Title: Cavia porcellus Ndufv3 Uncharacterized protein

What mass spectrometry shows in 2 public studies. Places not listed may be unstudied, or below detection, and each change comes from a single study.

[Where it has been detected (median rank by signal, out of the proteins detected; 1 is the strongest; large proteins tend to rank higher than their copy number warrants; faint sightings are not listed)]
* retina: #2600 of 6600 (1 study)
* choroid: #3700 of 6700 (1 study)
* sclera: #4100 of 6100 (1 study)

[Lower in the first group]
* aortic constriction plus isoproterenol heart failure vs sham control [left ventricle free wall of guinea pig hearts]: 1.4× (n=4)